# RBG7, Glycine-rich RNA-binding protein 7, Arabidopsis thaliana

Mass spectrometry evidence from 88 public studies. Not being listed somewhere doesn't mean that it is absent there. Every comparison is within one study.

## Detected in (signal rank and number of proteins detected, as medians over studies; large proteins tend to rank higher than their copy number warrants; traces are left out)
• embryo: rank 25 of 1900 (1 study)
• mature pollen: rank 37 of 3700 (1 study)
• whole plant: rank 140 of 4600 (5 studies, 14 to 290)
• cell suspension culture: rank 160 of 4800 (1 study)
• leaf trichomes: rank 71 of 940 (1 study)
• seedling: rank 170 of 3800 (20 studies, middle half 85 to 240)
• leaf: rank 140 of 2100 (17 studies, middle half 91 to 190)
• seedling (Arabidopsis thaliana with Actinacidiphila cocklensis): rank 170 of 2400 (1 study)
• cultured cells: rank 210 of 3500 (3 studies, 47 to 640)
• seedling (Arabidopsis thaliana with Actinacidiphila bryophytorum): rank 200 of 2400 (1 study)
• shoot: rank 280 of 4100 (6 studies, 78 to 2100)
• seed: rank 170 of 1400 (3 studies, 140 to 380)
• rosette: rank 260 of 2500 (5 studies, 63 to 1000)
• dry seed: rank 400 of 2800 (1 study)
• leaf epidermis (Arabidopsis thaliana with Fusarium graminearum): rank 500 of 3600 (1 study)
• root: rank 710 of 4800 (7 studies, 48 to 2100)
• leaf epidermis: rank 850 of 3700 (1 study)
• phyllosphere (Methylobacterium extorquens with Arabidopsis thaliana): rank 1100 of 2200 (1 study)

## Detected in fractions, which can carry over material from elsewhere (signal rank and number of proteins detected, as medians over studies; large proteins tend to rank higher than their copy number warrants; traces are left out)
• chloroplasts: rank 76 of 3700 (1 study)
• cell suspension culture, soluble fraction: rank 140 of 6000 (1 study)
• hypocotyl, membranes: rank 59 of 910 (1 study)
• seedling, heat-stable proteome: rank 51 of 650 (1 study)
• leaf, soluble fraction: rank 130 of 2000 (2 studies, 120 to 140)
• leaf, plasmodesmata: rank 41 of 150 (1 study)
• leaf, Golgi apparatus: rank 91 of 730 (1 study)
• leaf, membranes: rank 190 of 2600 (1 study)
• seed, monosomes: rank 380 of 6300 (1 study)
• hypocotyl, cytosol: rank 230 of 1700 (1 study)
• germinating seed, heat-stable proteome: rank 130 of 490 (1 study)
• seed, polysomes: rank 510 of 5300 (1 study)
• rosette, apoplast: rank 200 of 820 (1 study)
• leaf, thylakoid membranes: rank 250 of 1100 (3 studies, 180 to 360)
• leaf apoplast, apoplastic fluid (Arabidopsis thaliana with Albugo laibachii): rank 350 of 2000 (1 study)
• leaf, cell wall: rank 430 of 2300 (1 study)
• leaf apoplast, apoplastic fluid: rank 360 of 1400 (2 studies, 280 to 430)
• leaf, ammonium sulfate fraction: rank 360 of 1300 (1 study)
• root, plasma membrane: rank 900 of 4800 (1 study)

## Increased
• rosette leaves of Arabidopsis thaliana Col-0 plants; combined high light and chilling stress (72 h) vs control conditions, in Col-0: 2.5-fold (n=3)
• apoplastic cell wall-associated proteins extracted with CaCl2 from rosettes of Arabidopsis thaliana accession Col-0; cold acclimation vs non-acclimated: 3.4-fold (n=4)
• rosettes of Arabidopsis thaliana Col-0 plants grown in 12 h light/12 h dark; lhy cca1 mutant vs wild type, both at 60 min twilight: 2.6-fold (n=4)
• shoots of Arabidopsis thaliana seedlings; 48 h phosphate resupply vs continued phosphate starvation: 2.1-fold (n=4)

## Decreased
• leaves of Arabidopsis thaliana; amiNAA10 knockdown vs wild type: 1.6-fold (n=3)
• 3-day-old Arabidopsis thaliana seedlings; heterozygous uS10c deletion vs wild type: 1.6-fold (n=3)
• wild-type Arabidopsis thaliana seedlings; heat acclimation (37 °C, 4.5 h) vs control 22 °C, wild type: 5.9-fold (n=3)
• rof1 rof2 double mutant Arabidopsis thaliana seedlings; heat acclimation (37 °C, 4.5 h) vs control 22 °C, rof1 rof2 double mutant: 5-fold (n=3)
• Arabidopsis thaliana Col-0 plants; carbon starvation vs control with carbon: 2.2-fold (n=4)
• Arabidopsis thaliana plants; carbon starvation vs control with carbon, in atg5 knockout: 2.1-fold (n=4)
• Arabidopsis thaliana plants; nitrogen starvation vs control with nitrogen, in atg5 knockout: 1.5-fold (n=4)
• Arabidopsis thaliana plants; carbon starvation vs control with carbon, in atg7 knockout: 2.2-fold (n=4)
• Arabidopsis thaliana plants; carbon starvation vs control with carbon, in atg8 nine-gene mutant: 2.1-fold (n=4)

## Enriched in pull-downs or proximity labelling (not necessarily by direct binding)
• anti-GFP pull-downs from nuclear extracts of induced inflorescences of Arabidopsis thaliana pSPL:SPL-GFP pAP1:AP1-GR ap1 cal plants at 9 days after induction vs nuclear extracts of induced inflorescences of Arabidopsis thaliana pSPL:SPL-GFP pAP1:AP1-GR ap1 cal plants at 9 days after induction; SPL-GFP anti-GFP pull-down vs input: 13-fold (n=4)
• oligo(dT) RNA interactome capture pull-downs from leaves of mature Arabidopsis thaliana Col-0 plants; UV crosslinked vs non-crosslinked oligo(dT) capture: 32-fold (n=4)
• pull-downs with beads from nucleoplasmic protein extract of Arabidopsis thaliana; AtGRP7 RNA-bait pull-down vs empty beads: 5.1-fold (n=4)
• AtGRP7 RNA-bait pull-downs from nuclear protein extract of Arabidopsis thaliana seedlings vs empty-bead pull-downs from nuclear protein extract of Arabidopsis thaliana seedlings; AtGRP7 RNA bait pull-down vs empty beads: 6.1-fold (n=4)
• streptavidin pull-downs from 10-day-old Arabidopsis thaliana seedlings; PININ-TurboID vs TurboID-YFP control: 4.9-fold (n=3)
• streptavidin pull-downs from 10-day-old Arabidopsis thaliana seedlings; SR45-TurboID vs TurboID-YFP control: 3.1-fold (n=3)

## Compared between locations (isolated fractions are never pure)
• Arabidopsis thaliana; purified trichomes vs trichome-depleted leaf: 4.8-fold lower (n=4)

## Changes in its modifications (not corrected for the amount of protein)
• K60 ubiquitination (K-ε-GG) (Q03250): 10-day-old Arabidopsis thaliana seedlings; dexamethasone (10 µM, 6 h, VND7 induction) vs mock, in VND7-VP16-GR line: 2.9-fold higher (n=4)